## Tc00.1047053506625.70 RNA-binding protein, putative, Trypanosoma cruzi

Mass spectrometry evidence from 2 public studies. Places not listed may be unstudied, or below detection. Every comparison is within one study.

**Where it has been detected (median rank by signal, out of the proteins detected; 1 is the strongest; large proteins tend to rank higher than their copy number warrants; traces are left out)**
- epimastigotes — no. 430 of 7500 (1 study)
- cultured cells — no. 520 of 1900 (1 study)
- amastigotes — no. 850 of 4700 (1 study)
- trypomastigotes — no. 860 of 3400 (1 study)

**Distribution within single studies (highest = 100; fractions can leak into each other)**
- epimastigotes 100, trypomastigotes 47, amastigotes 41

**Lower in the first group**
- amastigote vs epimastigote stage — Trypanosoma cruzi CL Brener parasites — 2.5× (n=8)